Zea mays ZEAMMB73_Zm00001d026224 (60S ribosomal protein L12) [A0A1D6JDH0]

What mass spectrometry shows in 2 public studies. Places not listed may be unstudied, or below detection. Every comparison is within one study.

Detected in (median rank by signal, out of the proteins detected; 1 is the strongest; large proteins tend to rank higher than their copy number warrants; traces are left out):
- root: #2900 of 5200 (1 study)

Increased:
- callus induced in culture from mature zygotic embryos of maize Tuxpeño VS-535 vs mature zygotic embryos of maize Tuxpeño VS-535 | callus induced from mature embryo (one month) vs mature embryo | 1.7x (n=3)

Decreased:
- roots of greenhouse-grown maize plants inoculated with Andropogon virginicus soil rhizobiota | live vs autoclaved Andropogon inoculum, both under ambient moisture | 10x (n=3)